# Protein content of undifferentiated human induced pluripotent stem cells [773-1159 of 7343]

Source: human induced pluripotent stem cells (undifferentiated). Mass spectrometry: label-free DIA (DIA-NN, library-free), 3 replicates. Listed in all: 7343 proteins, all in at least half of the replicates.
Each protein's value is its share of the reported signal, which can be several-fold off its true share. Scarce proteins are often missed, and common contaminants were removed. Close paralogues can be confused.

| rank | gene name | name | amount (%) |
| --- | --- | --- | --- |
| 773 | U2SURP | U2 snRNP-associated SURP motif-containing protein | 0.021 |
| 774 | ATP6V1A | V-type proton ATPase catalytic subunit A | 0.021 |
| 775 | GRWD1 | Glutamate-rich WD repeat-containing protein 1 | 0.021 |
| 776 | PPIG | Peptidyl-prolyl cis-trans isomerase G | 0.021 |
| 777 | PWP2 | Periodic tryptophan protein 2 homolog | 0.02 |
| 778 | WDR1 | WD repeat-containing protein 1 | 0.02 |
| 779 | SLC25A11 | Mitochondrial 2-oxoglutarate/malate carrier protein | 0.02 |
| 780 | GTPBP4 | GTP-binding protein 4 | 0.02 |
| 781 | AP2B1 | AP-2 complex subunit beta | 0.02 |
| 782 | RRP1B | Ribosomal RNA processing protein 1 homolog B | 0.02 |
| 783 | CBR1 | Carbonyl reductase [NADPH] 1 | 0.02 |
| 784 | APEH | Acylamino-acid-releasing enzyme | 0.02 |
| 785 | MSN | Moesin | 0.02 |
| 786 | GATD3 | Glutamine amidotransferase-like class 1 domain-containing protein 3, mitochondrial | 0.02 |
| 787 | VIRMA | Protein virilizer homolog | 0.02 |
| 788 | OGDH | 2-oxoglutarate dehydrogenase complex component E1 | 0.02 |
| 789 | LIG3 | DNA ligase 3 | 0.02 |
| 790 | NOMO1/NOMO2 | BOS complex subunit NOMO1 | 0.02 |
| 791 | YBX1 | Y-box-binding protein 1 | 0.02 |
| 792 | SARNP | SAP domain-containing ribonucleoprotein | 0.02 |
| 793 | UGGT1 | UDP-glucose:glycoprotein glucosyltransferase 1 | 0.02 |
| 794 | CD81 | CD81 antigen | 0.02 |
| 795 | SRSF11 | Serine/arginine-rich splicing factor 11 | 0.02 |
| 796 | NUP50 | Nuclear pore complex protein Nup50 | 0.02 |
| 797 | SF3B4 | Splicing factor 3B subunit 4 | 0.02 |
| 798 | APMAP | Adipocyte plasma membrane-associated protein | 0.02 |
| 799 | TUBB3 | Tubulin beta-3 chain | 0.02 |
| 800 | TMX1 | Thioredoxin-related transmembrane protein 1 | 0.02 |
| 801 | IQGAP1 | Ras GTPase-activating-like protein IQGAP1 | 0.02 |
| 802 | SLC25A1 | Tricarboxylate transport protein, mitochondrial | 0.02 |
| 803 | ABRACL | Costars family protein ABRACL | 0.02 |
| 804 | SAE1 | SUMO-activating enzyme subunit 1 | 0.02 |
| 805 | TMED9 | Transmembrane emp24 domain-containing protein 9 | 0.02 |
| 806 | UFM1 | Ubiquitin-fold modifier 1 | 0.02 |
| 807 | STK25/STK26/STK24 | Serine/threonine-protein kinase 25 | 0.02 |
| 808 | LDHAL6B | L-lactate dehydrogenase A-like 6B | 0.02 |
| 809 | DDX46 | Probable ATP-dependent RNA helicase DDX46 | 0.02 |
| 810 | WARS1 | Tryptophan--tRNA ligase, cytoplasmic | 0.02 |
| 811 | IPO7 | Importin-7 | 0.02 |
| 812 | RBM8A | RNA-binding protein 8A | 0.02 |
| 813 | RPL8 | Large ribosomal subunit protein uL2 | 0.02 |
| 814 | EIF3G | Eukaryotic translation initiation factor 3 subunit G | 0.019 |
| 815 | TJP1 | Tight junction protein 1 | 0.019 |
| 816 | RIF1 | Telomere-associated protein RIF1 | 0.019 |
| 817 | HDHD5 | Haloacid dehalogenase-like hydrolase domain-containing 5 | 0.019 |
| 818 | UTP18 | U3 small nucleolar RNA-associated protein 18 homolog | 0.019 |
| 819 | EIF3D | Eukaryotic translation initiation factor 3 subunit D | 0.019 |
| 820 | PFAS | Phosphoribosylformylglycinamidine synthase | 0.019 |
| 821 | CHAMP1 | Chromosome alignment-maintaining phosphoprotein 1 | 0.019 |
| 822 | EIF6 | Eukaryotic translation initiation factor 6 | 0.019 |
| 823 | RPA1 | Replication protein A 70 kDa DNA-binding subunit | 0.019 |
| 824 | CCDC47 | PAT complex subunit CCDC47 | 0.019 |
| 825 | MTHFD1L | Monofunctional C1-tetrahydrofolate synthase, mitochondrial | 0.019 |
| 826 | NDUFS1 | NADH-ubiquinone oxidoreductase 75 kDa subunit, mitochondrial | 0.019 |
| 827 | GLO1 | Lactoylglutathione lyase | 0.019 |
| 828 | THRAP3 | Thyroid hormone receptor-associated protein 3 | 0.019 |
| 829 | POLR2A | DNA-directed RNA polymerase II subunit RPB1 | 0.019 |
| 830 | PPP1CA | Serine/threonine-protein phosphatase PP1-alpha catalytic subunit | 0.019 |
| 831 | EIF4G3 | Eukaryotic translation initiation factor 4 gamma 3 | 0.019 |
| 832 | NOL11 | Nucleolar protein 11 | 0.019 |
| 833 | CSNK2A1 | Casein kinase II subunit alpha | 0.019 |
| 834 | SERPINB9 | Serpin B9 | 0.019 |
| 835 | BRIX1 | Ribosome biogenesis protein BRX1 homolog | 0.019 |
| 836 | SMPDL3B | Acid sphingomyelinase-like phosphodiesterase 3b | 0.019 |
| 837 | THOC2 | THO complex subunit 2 | 0.019 |
| 838 | QARS1 | Glutamine--tRNA ligase | 0.019 |
| 839 | FXR1 | RNA-binding protein FXR1 | 0.019 |
| 840 | MBD3 | Methyl-CpG-binding domain protein 3 | 0.019 |
| 841 | AIMP2 | Aminoacyl tRNA synthase complex-interacting multifunctional protein 2 | 0.019 |
| 842 | EBP | 3-beta-hydroxysteroid-Delta(8),Delta(7)-isomerase | 0.019 |
| 843 | ACO2 | Aconitate hydratase, mitochondrial | 0.019 |
| 844 | ACAT1 | Acetyl-CoA acetyltransferase, mitochondrial | 0.019 |
| 845 | GNA13 | Guanine nucleotide-binding protein subunit alpha-13 | 0.019 |
| 846 | NXF1 | Nuclear RNA export factor 1 | 0.019 |
| 847 | ARPC2 | Actin-related protein 2/3 complex subunit 2 | 0.019 |
| 848 | PRPF6 | Pre-mRNA-processing factor 6 | 0.018 |
| 849 | UFD1 | Ubiquitin recognition factor in ER-associated degradation protein 1 | 0.018 |
| 850 | EIF3M | Eukaryotic translation initiation factor 3 subunit M | 0.018 |
| 851 | NIP7 | 60S ribosome subunit biogenesis protein NIP7 homolog | 0.018 |
| 852 | FKBP3 | Peptidyl-prolyl cis-trans isomerase FKBP3 | 0.018 |
| 853 | CDH1 | Cadherin-1 | 0.018 |
| 854 | EIF3L | Eukaryotic translation initiation factor 3 subunit L | 0.018 |
| 855 | PSMB5 | Proteasome subunit beta type-5 | 0.018 |
| 856 | EIF2S1 | Eukaryotic translation initiation factor 2 subunit 1 | 0.018 |
| 857 | PRMT5 | Protein arginine N-methyltransferase 5 | 0.018 |
| 858 | AP2S1 | AP-2 complex subunit sigma | 0.018 |
| 859 | SON | Protein SON | 0.018 |
| 860 | PSMB1 | Proteasome subunit beta type-1 | 0.018 |
| 861 | DRG1 | Developmentally-regulated GTP-binding protein 1 | 0.018 |
| 862 | AIFM1 | Apoptosis-inducing factor 1, mitochondrial | 0.018 |
| 863 | RTN4 | Reticulon-4 | 0.018 |
| 864 | UBA2 | SUMO-activating enzyme subunit 2 | 0.018 |
| 865 | ALDH9A1 | 4-trimethylaminobutyraldehyde dehydrogenase | 0.018 |
| 866 | ALDOC | Fructose-bisphosphate aldolase C | 0.018 |
| 867 | UBTF | Nucleolar transcription factor 1 | 0.018 |
| 868 | RFC4 | Replication factor C subunit 4 | 0.018 |
| 869 | IMP4 | U3 small nucleolar ribonucleoprotein protein IMP4 | 0.018 |
| 870 | PSMB4 | Proteasome subunit beta type-4 | 0.018 |
| 871 | WDR43 | WD repeat-containing protein 43 | 0.018 |
| 872 | WDR3 | WD repeat-containing protein 3 | 0.018 |
| 873 | MRPL11 | Large ribosomal subunit protein uL11m | 0.018 |
| 874 | SMARCE1 | SWI/SNF-related matrix-associated actin-dependent regulator of chromatin subfamily E member 1 | 0.018 |
| 875 | CEPT1 | Choline/ethanolaminephosphotransferase 1 | 0.018 |
| 876 | FH | Fumarate hydratase, mitochondrial | 0.018 |
| 877 | PSMA7 | Proteasome subunit alpha type-7 | 0.018 |
| 878 | WDR75 | WD repeat-containing protein 75 | 0.018 |
| 879 | VRK1 | Serine/threonine-protein kinase VRK1 | 0.018 |
| 880 | NDUFA11 | NADH dehydrogenase [ubiquinone] 1 alpha subcomplex subunit 11 | 0.018 |
| 881 | EIF3E | Eukaryotic translation initiation factor 3 subunit E | 0.018 |
| 882 | MTA2 | Metastasis-associated protein MTA2 | 0.018 |
| 883 | AAAS | Aladin | 0.018 |
| 884 | ADRM1 | Proteasomal ubiquitin receptor ADRM1 | 0.018 |
| 885 | PAFAH1B3 | Platelet-activating factor acetylhydrolase IB subunit alpha1 | 0.018 |
| 886 | ALDH1B1 | Aldehyde dehydrogenase X, mitochondrial | 0.018 |
| 887 | MANF | Mesencephalic astrocyte-derived neurotrophic factor | 0.018 |
| 888 | BTF3L4 | Transcription factor BTF3 homolog 4 | 0.018 |
| 889 | CKAP4 | Cytoskeleton-associated protein 4 | 0.018 |
| 890 | MLEC | Malectin | 0.018 |
| 891 | ATRX | Transcriptional regulator ATRX | 0.018 |
| 892 | BTF3 | Transcription factor BTF3 | 0.018 |
| 893 | SRRM2 | Serine/arginine repetitive matrix protein 2 | 0.017 |
| 894 | DDX27 | Probable ATP-dependent RNA helicase DDX27 | 0.017 |
| 895 | ANP32B | Acidic leucine-rich nuclear phosphoprotein 32 family member B | 0.017 |
| 896 | UBE2L3 | Ubiquitin-conjugating enzyme E2 L3 | 0.017 |
| 897 | RAE1 | mRNA export factor RAE1 | 0.017 |
| 898 | SUPT5H | Transcription elongation factor SPT5 | 0.017 |
| 899 | PSMC4 | 26S proteasome regulatory subunit 6B | 0.017 |
| 900 | HEXB | Beta-hexosaminidase subunit beta | 0.017 |
| 901 | CDC73 | Parafibromin | 0.017 |
| 902 | PPP1CB | Serine/threonine-protein phosphatase PP1-beta catalytic subunit | 0.017 |
| 903 | BCAM | Basal cell adhesion molecule | 0.017 |
| 904 | G6PD | Glucose-6-phosphate 1-dehydrogenase | 0.017 |
| 905 | CLPTM1 | Putative lipid scramblase CLPTM1 | 0.017 |
| 906 | KIF22 | Kinesin-like protein KIF22 | 0.017 |
| 907 | IK | Protein Red | 0.017 |
| 908 | NOL9 | Polynucleotide 5'-hydroxyl-kinase NOL9 | 0.017 |
| 909 | SEC63 | Translocation protein SEC63 homolog | 0.017 |
| 910 | NDUFB6 | NADH dehydrogenase [ubiquinone] 1 beta subcomplex subunit 6 | 0.017 |
| 911 | ALDH2 | Aldehyde dehydrogenase, mitochondrial | 0.017 |
| 912 | EIF5B | Eukaryotic translation initiation factor 5B | 0.017 |
| 913 | NCOA5 | Nuclear receptor coactivator 5 | 0.017 |
| 914 | NHP2 | H/ACA ribonucleoprotein complex subunit 2 | 0.017 |
| 915 | CYCS | Cytochrome c | 0.017 |
| 916 | ERLIN2 | Erlin-2 | 0.017 |
| 917 | PDS5B | Sister chromatid cohesion protein PDS5 homolog B | 0.017 |
| 918 | HUWE1 | E3 ubiquitin-protein ligase HUWE1 | 0.017 |
| 919 | GLDC | Glycine dehydrogenase (decarboxylating), mitochondrial | 0.017 |
| 920 | IPO4 | Importin-4 | 0.017 |
| 921 | ECI1 | Enoyl-CoA delta isomerase 1, mitochondrial | 0.017 |
| 922 | POGZ | Pogo transposable element with ZNF domain | 0.017 |
| 923 | SRRM1 | Serine/arginine repetitive matrix protein 1 | 0.017 |
| 924 | UTP14A | U3 small nucleolar RNA-associated protein 14 homolog A | 0.017 |
| 925 | SDHA | Succinate dehydrogenase [ubiquinone] flavoprotein subunit, mitochondrial | 0.017 |
| 926 | NUP37 | Nucleoporin Nup37 | 0.017 |
| 927 | SDAD1 | Protein SDA1 homolog | 0.017 |
| 928 | LGMN | Legumain | 0.017 |
| 929 | G3BP2 | Ras GTPase-activating protein-binding protein 2 | 0.017 |
| 930 | UQCRC1 | Cytochrome b-c1 complex subunit 1, mitochondrial | 0.017 |
| 931 | POLDIP3 | Polymerase delta-interacting protein 3 | 0.017 |
| 932 | LSM8 | U6 snRNA-associated Sm-like protein LSm8 | 0.017 |
| 933 | SMPD4 | Sphingomyelin phosphodiesterase 4 | 0.017 |
| 934 | WDR18 | WD repeat-containing protein 18 | 0.017 |
| 935 | GNS | N-acetylglucosamine-6-sulfatase | 0.017 |
| 936 | MDC1 | Mediator of DNA damage checkpoint protein 1 | 0.017 |
| 937 | TIAL1 | Nucleolysin TIAR | 0.017 |
| 938 | LETM1 | Mitochondrial proton/calcium exchanger protein | 0.017 |
| 939 | TUBB6 | Tubulin beta-6 chain | 0.016 |
| 940 | COX4I1 | Cytochrome c oxidase subunit 4 isoform 1, mitochondrial | 0.016 |
| 941 | ATXN10 | Ataxin-10 | 0.016 |
| 942 | RAB13 | Ras-related protein Rab-13 | 0.016 |
| 943 | GAA | Lysosomal alpha-glucosidase | 0.016 |
| 944 | AK4 | Adenylate kinase 4, mitochondrial | 0.016 |
| 945 | NPC2 | NPC intracellular cholesterol transporter 2 | 0.016 |
| 946 | FUBP3 | Far upstream element-binding protein 3 | 0.016 |
| 947 | CSDE1 | Cold shock domain-containing protein E1 | 0.016 |
| 948 | ARCN1 | Coatomer subunit delta | 0.016 |
| 949 | IGF2BP2 | Insulin-like growth factor 2 mRNA-binding protein 2 | 0.016 |
| 950 | MRPS17 | Small ribosomal subunit protein uS17m | 0.016 |
| 951 | TNPO1 | Transportin-1 | 0.016 |
| 952 | ARPC5L | Actin-related protein 2/3 complex subunit 5-like protein | 0.016 |
| 953 | MSMO1 | Methylsterol monooxygenase 1 | 0.016 |
| 954 | SEC61A1 | Protein transport protein Sec61 subunit alpha isoform 1 | 0.016 |
| 955 | NDUFV2 | NADH dehydrogenase [ubiquinone] flavoprotein 2, mitochondrial | 0.016 |
| 956 | PRPF4 | U4/U6 small nuclear ribonucleoprotein Prp4 | 0.016 |
| 957 | BCKDHA | 2-oxoisovalerate dehydrogenase subunit alpha, mitochondrial | 0.016 |
| 958 | HDLBP | Vigilin | 0.016 |
| 959 | TFAM | Transcription factor A, mitochondrial | 0.016 |
| 960 | PWP1 | Periodic tryptophan protein 1 homolog | 0.016 |
| 961 | NUP58 | Nucleoporin p58/p45 | 0.016 |
| 962 | UTP15 | U3 small nucleolar RNA-associated protein 15 homolog | 0.016 |
| 963 | SEC22B | Vesicle-trafficking protein SEC22b | 0.016 |
| 964 | RRBP1 | Ribosome-binding protein 1 | 0.016 |
| 965 | JUP | Junction plakoglobin | 0.016 |
| 966 | FTSJ3 | pre-rRNA 2'-O-ribose RNA methyltransferase FTSJ3 | 0.016 |
| 967 | LSS | Lanosterol synthase | 0.016 |
| 968 | EXOSC5 | Exosome complex component RRP46 | 0.016 |
| 969 | EPRS1 | Bifunctional glutamate/proline--tRNA ligase | 0.016 |
| 970 | PSMC2 | 26S proteasome regulatory subunit 7 | 0.016 |
| 971 | UTP6 | U3 small nucleolar RNA-associated protein 6 homolog | 0.016 |
| 972 | TPD52L2 | Tumor protein D54 | 0.016 |
| 973 | MYL12B/MYL12A | Myosin regulatory light chain 12B | 0.016 |
| 974 | NANS | N-acetylneuraminate-9-phosphate synthase | 0.016 |
| 975 | MANBA | Beta-mannosidase | 0.016 |
| 976 | VAPA | Vesicle-associated membrane protein-associated protein A | 0.016 |
| 977 | HIP1 | Huntingtin-interacting protein 1 | 0.016 |
| 978 | ILVBL | 2-hydroxyacyl-CoA lyase 2 | 0.016 |
| 979 | NUDC | Nuclear migration protein nudC | 0.016 |
| 980 | PPM1G | Protein phosphatase 1G | 0.016 |
| 981 | NOL10 | Nucleolar protein 10 | 0.016 |
| 982 | ABCF1 | ATP-binding cassette sub-family F member 1 | 0.016 |
| 983 | ANXA6 | Annexin A6 | 0.016 |
| 984 | RAB6A | Ras-related protein Rab-6A | 0.016 |
| 985 | THYN1 | Thymocyte nuclear protein 1 | 0.016 |
| 986 | LTA4H | Leukotriene A-4 hydrolase | 0.016 |
| 987 | AATF | Protein AATF | 0.016 |
| 988 | PSMA3 | Proteasome subunit alpha type-3 | 0.016 |
| 989 | PPAT | Amidophosphoribosyltransferase | 0.016 |
| 990 | GTF3C4 | General transcription factor 3C polypeptide 4 | 0.015 |
| 991 | PREP | Prolyl endopeptidase | 0.015 |
| 992 | CSNK1A1 | Casein kinase I isoform alpha | 0.015 |
| 993 | STOML2 | Stomatin-like protein 2, mitochondrial | 0.015 |
| 994 | GPD2 | Glycerol-3-phosphate dehydrogenase, mitochondrial | 0.015 |
| 995 | KRR1 | KRR1 small subunit processome component homolog | 0.015 |
| 996 | UBE2I | SUMO-conjugating enzyme UBC9 | 0.015 |
| 997 | TSR1 | Pre-rRNA-processing protein TSR1 homolog | 0.015 |
| 998 | ENO2 | Gamma-enolase | 0.015 |
| 999 | NSUN2 | RNA cytosine C(5)-methyltransferase NSUN2 | 0.015 |
| 1000 | UBXN7 | UBX domain-containing protein 7 | 0.015 |
| 1001 | KPNA5/KPNA6/KPNA1 | Importin subunit alpha-6 | 0.015 |
| 1002 | PAK1IP1 | p21-activated protein kinase-interacting protein 1 | 0.015 |
| 1003 | MTA3 | Metastasis-associated protein MTA3 | 0.015 |
| 1004 | SNW1 | SNW domain-containing protein 1 | 0.015 |
| 1005 | SRM | Spermidine synthase | 0.015 |
| 1006 | SYPL1 | Synaptophysin-like protein 1 | 0.015 |
| 1007 | ACAT2 | Acetyl-CoA acetyltransferase, cytosolic | 0.015 |
| 1008 | RPS15 | Small ribosomal subunit protein uS19 | 0.015 |
| 1009 | GLRX3 | Glutaredoxin-3 | 0.015 |
| 1010 | NDUFS2 | NADH dehydrogenase [ubiquinone] iron-sulfur protein 2, mitochondrial | 0.015 |
| 1011 | BAZ1B | Tyrosine-protein kinase BAZ1B | 0.015 |
| 1012 | POLR2G | DNA-directed RNA polymerase II subunit RPB7 | 0.015 |
| 1013 | EPHX1 | Epoxide hydrolase 1 | 0.015 |
| 1014 | SEPTIN9 | Septin-9 | 0.015 |
| 1015 | HLA-G | HLA class I histocompatibility antigen, alpha chain G | 0.015 |
| 1016 | CPVL | Probable serine carboxypeptidase CPVL | 0.015 |
| 1017 | OLA1 | Obg-like ATPase 1 | 0.015 |
| 1018 | TRIM71 | E3 ubiquitin-protein ligase TRIM71 | 0.015 |
| 1019 | RPS21 | Small ribosomal subunit protein eS21 | 0.015 |
| 1020 | NUP210 | Nuclear pore membrane glycoprotein 210 | 0.015 |
| 1021 | GLUD1 | Glutamate dehydrogenase 1, mitochondrial | 0.015 |
| 1022 | MRPL39 | Large ribosomal subunit protein mL39 | 0.015 |
| 1023 | ACTR3 | Actin-related protein 3 | 0.015 |
| 1024 | LMAN1 | Protein ERGIC-53 | 0.015 |
| 1025 | CRKL | Crk-like protein | 0.015 |
| 1026 | UBE2K | Ubiquitin-conjugating enzyme E2 K | 0.015 |
| 1027 | SUPT6H | Transcription elongation factor SPT6 | 0.015 |
| 1028 | USP5 | Ubiquitin carboxyl-terminal hydrolase 5 | 0.015 |
| 1029 | EMC3 | ER membrane protein complex subunit 3 | 0.015 |
| 1030 | RBM12B | RNA-binding protein 12B | 0.015 |
| 1031 | ISOC1 | Isochorismatase domain-containing protein 1 | 0.015 |
| 1032 | PAF1 | RNA polymerase II-associated factor 1 homolog | 0.015 |
| 1033 | CSNK1D/CSNK1E | Casein kinase I isoform delta | 0.015 |
| 1034 | SACM1L | Phosphatidylinositol-3-phosphatase SAC1 | 0.015 |
| 1035 | EXOSC10 | Exosome complex component 10 | 0.015 |
| 1036 | BUB3 | Mitotic checkpoint protein BUB3 | 0.015 |
| 1037 | IPO9 | Importin-9 | 0.015 |
| 1038 | COPB1 | Coatomer subunit beta | 0.014 |
| 1039 | CHAF1B | Chromatin assembly factor 1 subunit B | 0.014 |
| 1040 | NUDT5 | ADP-sugar pyrophosphatase | 0.014 |
| 1041 | RBM4 | RNA-binding protein 4 | 0.014 |
| 1042 | GNB1 | Guanine nucleotide-binding protein G(I)/G(S)/G(T) subunit beta-1 | 0.014 |
| 1043 | AHSA1 | Activator of 90 kDa heat shock protein ATPase homolog 1 | 0.014 |
| 1044 | AP1B1 | AP-1 complex subunit beta-1 | 0.014 |
| 1045 | ERP44 | Endoplasmic reticulum resident protein 44 | 0.014 |
| 1046 | LBR | Delta(14)-sterol reductase LBR | 0.014 |
| 1047 | TM9SF4 | Transmembrane 9 superfamily member 4 | 0.014 |
| 1048 | STRAP | Serine-threonine kinase receptor-associated protein | 0.014 |
| 1049 | GFPT1 | Glutamine--fructose-6-phosphate aminotransferase [isomerizing] 1 | 0.014 |
| 1050 | POLR2H | DNA-directed RNA polymerases I, II, and III subunit RPABC3 | 0.014 |
| 1051 | SORD | Sorbitol dehydrogenase | 0.014 |
| 1052 | UHRF1 | E3 ubiquitin-protein ligase UHRF1 | 0.014 |
| 1053 | RAB5C | Ras-related protein Rab-5C | 0.014 |
| 1054 | MAGOH/MAGOHB | Protein mago nashi homolog | 0.014 |
| 1055 | SEC11A | Signal peptidase complex catalytic subunit SEC11A | 0.014 |
| 1056 | ATP5MJ | ATP synthase F(0) complex subunit j, mitochondrial | 0.014 |
| 1057 | RFC1 | Replication factor C subunit 1 | 0.014 |
| 1058 | MKI67 | Proliferation marker protein Ki-67 | 0.014 |
| 1059 | CTR9 | RNA polymerase-associated protein CTR9 homolog | 0.014 |
| 1060 | ATL2 | Atlastin-2 | 0.014 |
| 1061 | PSMA1 | Proteasome subunit alpha type-1 | 0.014 |
| 1062 | PLBD2 | Putative phospholipase B-like 2 | 0.014 |
| 1063 | BCLAF1 | Bcl-2-associated transcription factor 1 | 0.014 |
| 1064 | OSBPL8 | Oxysterol-binding protein-related protein 8 | 0.014 |
| 1065 | TXNDC17 | Thioredoxin domain-containing protein 17 | 0.014 |
| 1066 | DDX42 | ATP-dependent RNA helicase DDX42 | 0.014 |
| 1067 | NOP9 | Nucleolar protein 9 | 0.014 |
| 1068 | SAMHD1 | Deoxynucleoside triphosphate triphosphohydrolase SAMHD1 | 0.014 |
| 1069 | ACOT13 | Acyl-coenzyme A thioesterase 13 | 0.014 |
| 1070 | RBM17 | Splicing factor 45 | 0.014 |
| 1071 | AK2 | Adenylate kinase 2, mitochondrial | 0.014 |
| 1072 | EIF2S3 | Eukaryotic translation initiation factor 2 subunit 3 | 0.014 |
| 1073 | RPS4Y1/RPS4X | Small ribosomal subunit protein eS4, Y isoform 1 | 0.014 |
| 1074 | LYPLA1 | Acyl-protein thioesterase 1 | 0.014 |
| 1075 | ZNF638 | Zinc finger protein 638 | 0.014 |
| 1076 | CISD2 | CDGSH iron-sulfur domain-containing protein 2 | 0.014 |
| 1077 | HDGF | Hepatoma-derived growth factor | 0.014 |
| 1078 | ABCD3 | ATP-binding cassette sub-family D member 3 | 0.014 |
| 1079 | HEXA | Beta-hexosaminidase subunit alpha | 0.014 |
| 1080 | CRMP1 | Dihydropyrimidinase-related protein 1 | 0.014 |
| 1081 | NXN | Nucleoredoxin | 0.014 |
| 1082 | HELLS | Lymphoid-specific helicase | 0.014 |
| 1083 | PNO1 | RNA-binding protein PNO1 | 0.014 |
| 1084 | BCCIP | BRCA2 and CDKN1A-interacting protein | 0.014 |
| 1085 | SYNE3 | Nesprin-3 | 0.014 |
| 1086 | USO1 | General vesicular transport factor p115 | 0.014 |
| 1087 | SEC23A | Protein transport protein Sec23A | 0.014 |
| 1088 | GTF3C1 | General transcription factor 3C polypeptide 1 | 0.014 |
| 1089 | SRSF5 | Serine/arginine-rich splicing factor 5 | 0.014 |
| 1090 | ATP6V1E1 | V-type proton ATPase subunit E 1 | 0.014 |
| 1091 | SLC7A5 | Large neutral amino acids transporter small subunit 1 | 0.014 |
| 1092 | ERLIN1 | Erlin-1 | 0.014 |
| 1093 | TSN | Translin | 0.014 |
| 1094 | PSMD14 | 26S proteasome non-ATPase regulatory subunit 14 | 0.014 |
| 1095 | KAT7 | Histone acetyltransferase KAT7 | 0.014 |
| 1096 | TIMM50 | Mitochondrial import inner membrane translocase subunit TIM50 | 0.014 |
| 1097 | MRPL15 | Large ribosomal subunit protein uL15m | 0.014 |
| 1098 | PPP2R5D | Serine/threonine-protein phosphatase 2A 56 kDa regulatory subunit delta isoform | 0.014 |
| 1099 | TMX2 | Thioredoxin-related transmembrane protein 2 | 0.014 |
| 1100 | NCLN | BOS complex subunit NCLN | 0.014 |
| 1101 | CARM1 | Histone-arginine methyltransferase CARM1 | 0.014 |
| 1102 | TP53BP1 | TP53-binding protein 1 | 0.014 |
| 1103 | THOC6 | THO complex subunit 6 | 0.014 |
| 1104 | NUP133 | Nuclear pore complex protein Nup133 | 0.014 |
| 1105 | THOC1 | THO complex subunit 1 | 0.013 |
| 1106 | NUP188 | Nucleoporin NUP188 | 0.013 |
| 1107 | PSMC1 | 26S proteasome regulatory subunit 4 | 0.013 |
| 1108 | TBRG4 | FAST kinase domain-containing protein 4 | 0.013 |
| 1109 | CCAR1 | Cell division cycle and apoptosis regulator protein 1 | 0.013 |
| 1110 | GNL2 | Nucleolar GTP-binding protein 2 | 0.013 |
| 1111 | OCIAD1 | OCIA domain-containing protein 1 | 0.013 |
| 1112 | NGDN | Neuroguidin | 0.013 |
| 1113 | DNASE2 | Deoxyribonuclease-2-alpha | 0.013 |
| 1114 | STAT1 | Signal transducer and activator of transcription 1-alpha/beta | 0.013 |
| 1115 | ERO1A | ERO1-like protein alpha | 0.013 |
| 1116 | PPIL1 | Peptidyl-prolyl cis-trans isomerase-like 1 | 0.013 |
| 1117 | POR | NADPH--cytochrome P450 reductase | 0.013 |
| 1118 | CPSF7 | Cleavage and polyadenylation specificity factor subunit 7 | 0.013 |
| 1119 | DNAJA1 | DnaJ homolog subfamily A member 1 | 0.013 |
| 1120 | ADD1 | Alpha-adducin | 0.013 |
| 1121 | LLGL1 | Lethal(2) giant larvae protein homolog 1 | 0.013 |
| 1122 | GOT1 | Aspartate aminotransferase, cytoplasmic | 0.013 |
| 1123 | HIBCH | 3-hydroxyisobutyryl-CoA hydrolase, mitochondrial | 0.013 |
| 1124 | BPTF | Nucleosome-remodeling factor subunit BPTF | 0.013 |
| 1125 | RBPMS2 | RNA-binding protein with multiple splicing 2 | 0.013 |
| 1126 | DDX52 | Probable ATP-dependent RNA helicase DDX52 | 0.013 |
| 1127 | FKBP1A | Peptidyl-prolyl cis-trans isomerase FKBP1A | 0.013 |
| 1128 | RAB1B | Ras-related protein Rab-1B | 0.013 |
| 1129 | EWSR1 | RNA-binding protein EWS | 0.013 |
| 1130 | MRPL4 | Large ribosomal subunit protein uL4m | 0.013 |
| 1131 | NOC3L | Nucleolar complex protein 3 homolog | 0.013 |
| 1132 | RAB8A | Ras-related protein Rab-8A | 0.013 |
| 1133 | ADSS2 | Adenylosuccinate synthetase isozyme 2 | 0.013 |
| 1134 | NUTF2 | Nuclear transport factor 2 | 0.013 |
| 1135 | HMGCS1 | Hydroxymethylglutaryl-CoA synthase, cytoplasmic | 0.013 |
| 1136 | ESD | S-formylglutathione hydrolase | 0.013 |
| 1137 | PRPF31 | U4/U6 small nuclear ribonucleoprotein Prp31 | 0.013 |
| 1138 | CALD1 | Caldesmon | 0.013 |
| 1139 | DDX56 | Probable ATP-dependent RNA helicase DDX56 | 0.013 |
| 1140 | TOMM70 | Mitochondrial import receptor subunit TOM70 | 0.013 |
| 1141 | RBM15 | RNA-binding protein 15 | 0.013 |
| 1142 | TOR1AIP1 | Torsin-1A-interacting protein 1 | 0.013 |
| 1143 | NDUFS8 | NADH dehydrogenase [ubiquinone] iron-sulfur protein 8, mitochondrial | 0.013 |
| 1144 | DNMT1 | DNA (cytosine-5)-methyltransferase 1 | 0.013 |
| 1145 | ARL1 | ADP-ribosylation factor-like protein 1 | 0.013 |
| 1146 | PPP1R10 | Serine/threonine-protein phosphatase 1 regulatory subunit 10 | 0.013 |
| 1147 | ACSL3 | Fatty acid CoA ligase Acsl3 | 0.013 |
| 1148 | PYGB | Glycogen phosphorylase, brain form | 0.013 |
| 1149 | CGNL1 | Cingulin-like protein 1 | 0.013 |
| 1150 | LUC7L3 | Luc7-like protein 3 | 0.013 |
| 1151 | MRPL37 | Large ribosomal subunit protein mL37 | 0.013 |
| 1152 | ETFB | Electron transfer flavoprotein subunit beta | 0.013 |
| 1153 | RAD23B | UV excision repair protein RAD23 homolog B | 0.013 |
| 1154 | CRABP1 | Cellular retinoic acid-binding protein 1 | 0.013 |
| 1155 | TMTC3 | Protein O-mannosyl-transferase TMTC3 | 0.013 |
| 1156 | ABCE1 | ATP-binding cassette sub-family E member 1 | 0.013 |
| 1157 | SNRPF | Small nuclear ribonucleoprotein F | 0.013 |
| 1158 | LAP3 | Cytosol aminopeptidase | 0.013 |
| 1159 | QKI | KH domain-containing RNA-binding protein QKI | 0.013 |